**Homo sapiens ZMIZ1, Zinc finger MIZ domain-containing protein 1**

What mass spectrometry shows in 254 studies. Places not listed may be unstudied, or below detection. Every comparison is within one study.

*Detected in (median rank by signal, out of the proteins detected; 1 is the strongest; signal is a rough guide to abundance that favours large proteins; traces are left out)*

* placenta barrier model: rank 1700 of 7000 (1 study)
* Merkel cell carcinoma xenograft tumor (Homo sapiens with Mus musculus): rank 2400 of 11000 (1 study)
* peripheral blood leukemia cells: rank 2100 of 5700 (2 studies, 1700 to 2500)
* hESC-derived organoids: rank 2400 of 7200 (1 study)
* lymphoma cell lines: rank 2800 of 9100 (1 study)
* KBM-7 cells: rank 2500 of 7500 (1 study)
* vertebra bone marrow: rank 2200 of 5400 (1 study)
* cortical plate: rank 1500 of 2600 (1 study)
* OV81.2 cells: rank 2600 of 7200 (1 study)
* iPSC-derived cardiomyocytes: rank 2500 of 6500 (3 studies, 2200 to 4100)
* trophectoderm-like cells: rank 3100 of 8600 (1 study)
* induced neurons: rank 2900 of 7600 (3 studies, 2600 to 3300)
* dermal microvascular endothelial cells: rank 2800 of 6500 (1 study)
* intermediate monocytes: rank 2200 of 4100 (1 study)
* ventricular zone: rank 1800 of 2600 (1 study)
* U1 cells (Homo sapiens with Human immunodeficiency virus 1): rank 2900 of 6400 (1 study)
* SH-SY5Y cells: rank 3100 of 7500 (9 studies, middle half 2800 to 4700)
* hTERT RPE-1 cells: rank 3300 of 7800 (2 studies, 3100 to 3400)
* H460 cells: rank 3000 of 6500 (1 study)
* melanoma cells: rank 3200 of 7400 (1 study)
* CD34+ hematopoietic stem/progenitor cells: rank 3100 of 7000 (1 study)
* peripheral blood leukocytes: rank 2400 of 4100 (1 study)
* pelvis bone marrow: rank 2800 of 5500 (1 study)
* embryonic stem cells: rank 3600 of 9000 (3 studies, 3100 to 4300)
* HaCaT cells (Homo sapiens with Human alphaherpesvirus 1): rank 2900 of 5800 (1 study)
* CD34+ bone marrow cells: rank 2500 of 4100 (1 study)
* fibroblasts (Homo sapiens with Human betaherpesvirus 5): rank 3200 of 6900 (1 study)
* MRC-5 cells (Homo sapiens with Simian adenovirus Y25 with Severe acute respiratory syndrome coronavirus 2): rank 3000 of 5900 (1 study)
* TEX cells: rank 3200 of 6800 (1 study)
* THP-1 macrophages (Homo sapiens with Vaccinia virus): rank 3400 of 7200 (1 study)
* HEL cells: rank 2900 of 5500 (1 study)
* iPSC-derived dopaminergic neurons: rank 3700 of 8800 (1 study)
* MEG-01 cells: rank 3400 of 7400 (1 study)
* neural stem cells: rank 3700 of 8400 (2 studies, 3100 to 4200)
* AML blasts: rank 2800 of 5000 (1 study)
* iPSC-derived neuronal cells: rank 3500 of 7600 (1 study)
* OVCAR-3 cells: rank 3500 of 7300 (1 study)
* pericytes: rank 3300 of 6500 (1 study)
* iPSC-derived podocytes: rank 2400 of 3400 (1 study)
* Kasumi-1 cells: rank 2900 of 5000 (2 studies, 2300 to 3500)
* iPSC-derived neural cells: rank 3700 of 8300 (1 study)
* JeKo-1 cells: rank 3100 of 5500 (1 study)
* EA.hy926 cells: rank 3700 of 7900 (2 studies, 3500 to 3800)
* SK-N-BE(2) cells: rank 3200 of 6000 (1 study)
* LM2 cells: rank 3600 of 7400 (1 study)
* U937 cells: rank 3500 of 6800 (2 studies, 3000 to 3900)
* Ramos cells: rank 3400 of 6700 (2 studies, 2600 to 4200)
* MD55A3 cells: rank 3700 of 7700 (1 study)
* MRC-5 cells: rank 3200 of 5900 (1 study)
* THP-1 macrophages: rank 3100 of 5600 (3 studies, 3000 to 3500)
* PANC-1 cells: rank 3900 of 8600 (1 study)
* embryoid bodies: rank 3700 of 7200 (1 study)
* LNCaP AI cells: rank 3500 of 6700 (1 study)
* iPSC-derived cardiac cells: rank 3600 of 6800 (1 study)
* HT-29 cells: rank 3900 of 8000 (2 studies)
* articular chondrocytes: rank 3700 of 7200 (1 study)
* synovial membrane: rank 3700 of 7000 (1 study)
* K562 cells: rank 3700 of 7000 (10 studies, middle half 3600 to 4300)
* KG-1 cells: rank 3500 of 6000 (1 study)
* iPSC-derived neurons: rank 3700 of 6900 (5 studies, 1700 to 4400)
* transplanted colon organoids: rank 3700 of 6700 (1 study)
* peripheral blood mononuclear cells: rank 3500 of 5900 (1 study)
* PSN1 cells: rank 4300 of 8900 (1 study)
* MV4-11 cells: rank 3600 of 6300 (4 studies, 2700 to 6400)
* SKM-1 cells: rank 3500 of 6000 (1 study)
* GAMG cells: rank 3900 of 7400 (1 study)
* MM.1S cells: rank 3800 of 6800 (5 studies, 2200 to 4400)
* T47D cells: rank 3700 of 6400 (2 studies, 2700 to 4700)
* A549 cells: rank 4000 of 7500 (10 studies, middle half 3500 to 4300)
* SD-1 cells: rank 3500 of 5700 (1 study)
* Jurkat cells: rank 4100 of 7600 (2 studies, 3500 to 4700)
* pericytes (Homo sapiens with Human immunodeficiency virus 1 with Severe acute respiratory syndrome coronavirus 2): rank 3800 of 6500 (1 study)
* fibroblasts: rank 3800 of 6800 (1 study)
* SUM159PT cells: rank 3600 of 6000 (2 studies, 3300 to 4000)
* induced pluripotent stem cells: rank 4100 of 7800 (5 studies, 3000 to 4900)
* OCI-AML5 cells: rank 3600 of 5900 (1 study)
* KG-1a cells: rank 3600 of 6000 (1 study)
* pericytes (Homo sapiens with Severe acute respiratory syndrome coronavirus 2): rank 3800 of 6500 (1 study)
* HFFF-TERT fibroblasts (Homo sapiens with human cytomegalovirus): rank 3600 of 5800 (1 study)
* BE(2)-C cells: rank 4100 of 7400 (1 study)
* SW1990 cells: rank 4000 of 7000 (1 study)
* iPSC-derived microglia: rank 3900 of 6700 (2 studies, 3400 to 4500)
* MCF7 and T47D cells: rank 4100 of 7400 (1 study)
* HEK293 cells: rank 4100 of 7400 (12 studies, middle half 3400 to 4700)
* HPAC cells: rank 3800 of 6100 (1 study)
* HaCaT cells: rank 4100 of 7100 (2 studies, 2800 to 5300)
* RS4;11 cells: rank 3700 of 5800 (1 study)
* NB4 cells: rank 3800 of 6000 (1 study)
* HCT-15 cells: rank 3700 of 5900 (2 studies, 3400 to 4000)
* PC-3 cells: rank 4300 of 7600 (3 studies, 4000 to 5300)
* OECM-1 cells: rank 4000 of 6700 (1 study)
* cultured adipocytes: rank 3800 of 6000 (1 study)
* mesangial cells: rank 4100 of 6800 (1 study)
* HFFF-TERT fibroblasts (Homo sapiens with Human betaherpesvirus 5): rank 4100 of 7000 (2 studies, 3300 to 4900)
* HL-60 cells: rank 3700 of 5500 (2 studies, 3400 to 4000)
* ovarian tumor: rank 4700 of 8900 (1 study)
* U-87 MG cells: rank 4400 of 7900 (2 studies, 4100 to 4700)
* A375 cells: rank 4500 of 8000 (4 studies, 4000 to 5200)
* NCI-H660 cells: rank 4800 of 9500 (1 study)
* THP-1 cells: rank 3900 of 6000 (3 studies, 2600 to 4500)
* BT-474 cells: rank 4500 of 8000 (2 studies, 2300 to 6600)
* MFM223 and MDA-MB-231 cells: rank 4200 of 6900 (1 study)
* NB1 cells: rank 4600 of 8300 (2 studies, 3400 to 5800)
* U2OS cells: rank 4300 of 7400 (7 studies, 2000 to 5400)
* cerebral organoids: rank 4400 of 7700 (2 studies, 4100 to 4700)
* HEK293T cells: rank 4400 of 7700 (6 studies, 3400 to 5700)
* neurons: rank 3900 of 5800 (1 study)
* QBI-293 cells: rank 4200 of 7000 (1 study)
* EOL-1 cells: rank 3900 of 5900 (1 study)
* pleura: rank 3800 of 5500 (1 study)
* microglia: rank 4300 of 7200 (1 study)
* D283 Med cells: rank 5000 of 9600 (1 study)
* UT-7 cells: rank 3900 of 5900 (1 study)
* PLB-985 cells: rank 4000 of 5900 (1 study)
* glioma stem cells: rank 4300 of 7000 (1 study)
* SK-MEL-2 cells: rank 4200 of 6600 (1 study)
* GSC456 glioblastoma stem cells: rank 4300 of 7000 (1 study)
* MCF7 cells: rank 4700 of 8100 (6 studies, 2900 to 5200)
* PL-21 cells: rank 3900 of 5700 (1 study)
* OCI-AML2 cells: rank 4100 of 6100 (1 study)
* NALM-6 cells: rank 4800 of 8100 (1 study)
* MM6 cells: rank 4100 of 5900 (1 study)
* SW480 cells: rank 4900 of 8500 (2 studies, 4700 to 5100)
* iPSC-derived myoblasts: rank 4000 of 5700 (1 study)
* mesenchymal stem cells: rank 4400 of 6900 (2 studies, 4100 to 4700)
* LNCaP cells: rank 4700 of 7800 (2 studies, 3800 to 5600)
* pancreatic islets: rank 4500 of 6900 (1 study)
* patient-derived tumoroids: rank 4400 of 6600 (1 study)
* SW620 cells: rank 4600 of 7200 (2 studies, 4200 to 4900)
* brain microvascular endothelial cells: rank 4300 of 6300 (2 studies, 3200 to 5400)
* HepG2 cells: rank 4900 of 8200 (3 studies, 4900 to 5500)
* MDA-MB-231 cells: rank 4600 of 7100 (6 studies, 2300 to 5100)
* A549-hACE2 cells (Homo sapiens with Severe acute respiratory syndrome coronavirus 2): rank 4500 of 6700 (1 study)
* A549-hACE2 cells: rank 4500 of 6700 (1 study)
* HMy2.C1R cells: rank 4800 of 7700 (1 study)
* iPSC-derived midbrain dopaminergic neurons: rank 4500 of 6800 (2 studies, 4300 to 4700)
* LPS141 cells: rank 4500 of 6600 (1 study)
* MCF10A cells: rank 4400 of 6300 (1 study)
* HT-1080 cells: rank 5100 of 8500 (2 studies, 4500 to 5700)
* Huh7 cells: rank 5500 of 9800 (3 studies, 3000 to 6500)
* HCT116 cells: rank 5100 of 8300 (7 studies, 3600 to 7600)
* foreskin fibroblasts: rank 4800 of 7200 (1 study)
* mobilized peripheral blood CD34+ cells: rank 5100 of 8300 (1 study)
* MAST109 cells: rank 5300 of 8700 (1 study)
* kidney tubular epithelial cells: rank 5400 of 9200 (1 study)
* iPSC-derived midbrain progenitor cells: rank 4600 of 6700 (1 study)
* T-ALL cells: rank 4900 of 7500 (1 study)
* BT-20 cells: rank 5100 of 8100 (1 study)
* Ishikawa cells: rank 4700 of 6800 (1 study)
* liver endothelial cells: rank 5300 of 8400 (1 study)
* kidney endothelial cells: rank 5300 of 8500 (1 study)
* cultured cancer cells: rank 5200 of 8300 (1 study)
* Mast97 cells: rank 5400 of 8700 (1 study)
* MDA-MB-468 cells: rank 6000 of 11000 (1 study)
* 1321N1 cells: rank 6000 of 11000 (1 study)
* HUVEC: rank 5300 of 8500 (1 study)
* WM239A cells: rank 4900 of 7100 (1 study)
* medulloblastoma: rank 5100 of 7700 (2 studies, 4900 to 5200)
* brain endothelial cells: rank 5400 of 8500 (1 study)
* head and neck squamous cell carcinoma tumor: rank 5600 of 9200 (1 study)
* medulloblastoma tumor: rank 5300 of 8300 (1 study)
* lung endothelial cells: rank 5400 of 8500 (1 study)
* OV231 cells: rank 4900 of 7200 (1 study)
* iPSC-derived macrophages: rank 5600 of 9100 (1 study)
* aortic endothelial cells: rank 5500 of 8600 (1 study)
* COR-L24 cells: rank 5500 of 8500 (1 study)
* endothelial colony forming cells: rank 5400 of 8300 (1 study)
* colon organoids: rank 5200 of 7400 (1 study)
* KCNR cells: rank 5600 of 8700 (1 study)
* OPM-2 cells: rank 5500 of 8100 (1 study)
* LP-1 cells: rank 5500 of 8100 (1 study)
* leukemic stem/progenitor cells: rank 5400 of 7800 (1 study)
* cardiac endothelial cells: rank 5600 of 8400 (1 study)
* blood outgrowth endothelial cells: rank 5600 of 8300 (1 study)
* ARPE-19 cells: rank 5700 of 8300 (1 study)
* TT cells: rank 5600 of 8100 (1 study)
* colorectal tumor: rank 6300 of 10000 (1 study)
* HEK293 Flp-In cells: rank 5800 of 8400 (1 study)
* prostate cancer cells: rank 6200 of 9600 (1 study)
* LS180 cells: rank 6800 of 11000 (1 study)

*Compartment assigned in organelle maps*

* nucleus: NCI-H1568 cells, NCI-H1975 cells, NCI-H2009 cells, Flp-In 293 cells
* nucleosol: HCC827 cells, MCF7 cells

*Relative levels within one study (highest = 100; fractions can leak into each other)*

* autonomic ganglia cancer cell lines 100, haematopoietic and lymphoid cancer cell lines 87, biliary tract cancer cell lines 78, breast cancer cell lines 77, down to thyroid cancer cells 46
* HCC1187 cells 100, SK-BR-3 cells 95, LCC2 cells 65, MCF7 cells 52, down to HCC1937 cells 36
* T47D cells 100, HCC1419 cells 72, MCF7 cells 70, MDA-MB-157 cells 56, down to CAL-51 cells 47
* HCC2157 cells 100, SUM185PE cells 86, HCC1599 cells 82, MDA-MB-453 cells 82, down to HCC1937 cells 57
* REH cells 100, COG-LL-394h cells 82, MHH-CALL-4 cells 81, SUP-B15 cells 80, down to A3 cells 36
* RPE1 cells 100, U2OS cells 65, HEK293T cells 46, HCT116 cells 44
* fractions of neural stem cells: cytosol 100, whole 85, nucleus 47

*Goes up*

* gemcitabine (20 nM, 24 h) vs untreated [human A375 melanoma cells]: 1.6× (n=3)
* EBV infection (2 days) vs uninfected [primary B cells isolated from human peripheral blood and cultured]: 1.9× (n=3)
* cortical organoids (IDMA medium) vs undifferentiated iPSCs [10-week cortical organoids differentiated from human induced pluripotent stem cells vs human induced pluripotent stem cells (UCLiOO017-A-1 line)]: 1.7× (n=3)
* embryoid bodies vs iPSCs [embryoid bodies differentiated from human hi12 iPSCs vs human hi12 induced pluripotent stem cells]: 1.6× (n=3)
* invasive carcinoma vs FOXJ1-negative epithelium [laser-microdissected epithelial cells from human fallopian tube lesions and high-grade serous carcinoma]: 1.6× (n=6)
* gefitinib-resistant HCC827/GR vs parental HCC827 [human HCC827 lung adenocarcinoma cells]: 1.6× (n=3)
* ATP5F1B knockout vs wild type [human HEK293 cells]: 1.5× (n=3)
* day 2 vs day 0 of neuronal differentiation [H9 human embryonic stem cells differentiating into induced neurons by NGN2 induction]: 1.4× (n=2)
* day 4 vs day 0 of neuronal differentiation [H9 human embryonic stem cells differentiating into induced neurons by NGN2 induction]: 1.6× (n=2)
* day 6 vs day 0 of neuronal differentiation [H9 human embryonic stem cells differentiating into induced neurons by NGN2 induction]: 1.8× (n=2)
* day 8 vs day 0 of neuronal differentiation [H9 human embryonic stem cells differentiating into induced neurons by NGN2 induction]: 2.4× (n=2); this study has 2 more such comparisons
* day 7 of neuronal induction vs undifferentiated iPSCs [human iPSC-derived cells carrying doxycycline-inducible NGN2, cultured feeder-free]: 1.9× (n=3)
* day 3 of neuronal differentiation vs undifferentiated iPSCs [human KOLF2.1J iPSCs differentiated into neurons in culture]: 1.8× (n=5)
* chronic BRAF-inhibitor resistant vs parental, both DMSO-treated [human K029A melanoma cells]: 1.8× (n=3)
* PMA vs untreated, in SNORD98-inactivated cells [human K562 cells with SNORD98 gene inactivated]: quantified only in SNORD98 KO PMA (n=4)
* ONECUT2 induction with doxycycline vs uninduced [human NCI-H510 small cell lung cancer cells with doxycycline-inducible ONECUT2]: 1.9× (n=4)
* DOT1L inhibitor vs DMSO [human OCI-Ly8 diffuse large B cell lymphoma cells]: 2.5× (n=4)
* EZH2 inhibitor vs DMSO [human OCI-Ly8 diffuse large B cell lymphoma cells]: 2.9× (n=4)
* DOT1L inhibitor plus EZH2 inhibitor vs DMSO [human OCI-Ly8 diffuse large B cell lymphoma cells]: 2.6× (n=4)
* MEK inhibitor (72 h) vs DMSO [human high-grade serous ovarian cancer cells]: 1.5× (n=3)
* differentiated vs undifferentiated, wild type [human SH-SY5Y neuroblastoma cells]: 2.2× (n=3)
* DOT1L inhibitor plus EZH2 inhibitor vs DMSO [human SU-DHL-6 diffuse large B cell lymphoma cells]: 1.8× (n=4)
* acidic pH 6.4 vs pH 7.4, both in hypoxia [human SW1222 colorectal cancer cells]: 1.5× (n=3)
* prostratin vs untreated [human U1 promonocytic cells latently infected with HIV-1]: 1.4× (n=3)

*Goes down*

* NS1 G184R vs NS1 G184 virus (F103/M106 background) [human A549 cells]: 1.5× (n=6)
* 24 h after induction vs uninduced, both DMSO vehicle [chromatin fraction of human BLaER1 cells]: 1.9× (n=3)
* STM METTL3 inhibitor vs DMSO [cultured human cells]: 1.4× (n=4)
* NCGC-6782 (1 µM, 24 h) vs DMSO [human HT-1080 cells]: 1.9× (n=4)
* PHLDA1 silencing vs control shRNA [human IMR-32 neuroblastoma cells stably transduced with shRNA lentivirus]: 1.6× (n=5)
* ATG12 knockout vs wild type [day-12 induced neurons derived from human H9 embryonic stem cells]: 1.5× (n=3)
* day 60 vs day 5 of maturation, wild type [human iPSC-derived cardiomyocytes]: 2.5× (n=3)
* day 10 of neuronal differentiation vs undifferentiated iPSCs [human KOLF2.1J iPSCs differentiated into neurons in culture]: 1.5× (n=5)
* day 14 of neuronal differentiation vs undifferentiated iPSCs [human KOLF2.1J iPSCs differentiated into neurons in culture]: 2.5× (n=5)
* day 21 of neuronal differentiation vs undifferentiated iPSCs [human KOLF2.1J iPSCs differentiated into neurons in culture]: 2.3× (n=5)
* day 5 vs day 3 of doxycycline-induced NGN3 differentiation [human NGN3-inducible iPSC-derived neurons (NGN3m line) differentiated in culture]: quantified only in Day 3 (n=3)
* day 11 of differentiation vs day 0 iPSCs [human Ff-I01 iPSCs differentiated into hepatocyte-like cells in 2D culture]: 1.3× (n=3)
* day 13 of differentiation vs day 0 iPSCs [human Ff-I01 iPSCs differentiated into hepatocyte-like cells in 2D culture]: 2× (n=3)
* day 17 of differentiation vs day 0 iPSCs [human Ff-I01 iPSCs differentiated into hepatocyte-like cells in 2D culture]: 4.4× (n=2)
* day 21 of differentiation vs day 0 iPSCs [human Ff-I01 iPSCs differentiated into hepatocyte-like cells in 2D culture]: 2.5× (n=3)
* compound T (48 h) vs DMSO [human LNCaP cells]: 1.5× (n=3)
* STARD7 shRNA knockdown vs control shRNA [human MCF7 breast cancer cells]: 1.9× (n=3)
* doxycycline-induced CDS2 knockout vs DMSO vehicle [human OMM2.5 uveal melanoma cells expressing Cas9 with a doxycycline-inducible CDS2 sgRNA]: 1.4× (n=3)
* RMC-7977 (168 h) vs DMSO [human PANC-1 pancreatic cancer cells]: 1.6× (n=3)
* 500 nM brequinar (7 days) vs DMSO [human PaTu-8902 pancreatic cancer cells]: 1.3× (n=3)

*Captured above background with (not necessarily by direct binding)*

* EYA4-APEX vs cytosolic APEX [APEX proximity-labelling streptavidin pull-downs from human HEK293 cells expressing mu-opioid receptor]: 7.9× (n=3)
* N-terminal BirA-PAX3-FOXO1 proximity labelling vs BirA alone [streptavidin pull-downs of biotinylated proteins from human HEK293T cells]: quantified only in N-BirA PAX3-FOXO1 (n=4)
* C-terminal BirA-PAX3-FOXO1 proximity labelling vs BirA alone [streptavidin pull-downs of biotinylated proteins from human HEK293T cells]: quantified only in C-BirA PAX3-FOXO1 (n=4)
* BioID-Myc-EYA4 pull-down vs BioID-Myc alone [streptavidin pull-downs of biotinylated proteins from human HEK293T cells expressing BioID-Myc constructs]: 5.2× (n=4)
* APEX2-lamin A fusion vs free APEX2 [streptavidin pull-downs of biotinylated proteins from live human HEK293T cells expressing APEX2 constructs]: 3× (n=4)
* anti-ER pull-down vs rabbit IgG, both DMSO-treated [RIME pull-downs from human MCF7 cells]: quantified only in ER DMSO (n=4)
* SMARCA4 (BRG1) pull-down vs IgG control [anti-IgG pull-downs from human NL20 bronchial epithelial cells]: quantified only in SMARCA4 IP (n=2)
* myc-BirA*-TLE3 proximity labelling vs myc-BirA* alone [streptavidin pull-downs from human U2OS cells expressing myc-BirA* constructs]: quantified only in TLE3 bait (n=2)

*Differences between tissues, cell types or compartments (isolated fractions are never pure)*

* nuclear fraction vs cytoplasmic fraction [Homo sapiens HEK293F cells]: 7× higher (n=4)
* neurites vs somata, wild-type ZNF804A [Homo sapiens iPSC-derived cortical neurons]: 2.3× lower (n=5)
* nucleus vs whole cell input [human neural stem cells]: 1.7× lower (n=4)
* nucleus vs cytosol [human neural stem cells]: 2× lower (n=4)
* RKO cells vs iPSCs [Homo sapiens]: 2.8× lower (n=3)

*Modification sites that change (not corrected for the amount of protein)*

* K843 acetylation (Q9ULJ6): MS-275 (3 µM, 24 h) vs untreated [human HAP1 cells]: 1.7× higher (n=3)
* K843 acetylation (Q9ULJ6): HDAC3 knockout with catalytically inactive HDAC3 vs wild type [human HAP1 cells]: 2.1× higher (n=3)
* K843 acetylation (Q9ULJ6): KANSL2 knockout vs wild type [human JJN3 multiple myeloma cells]: 1.6× higher (n=4)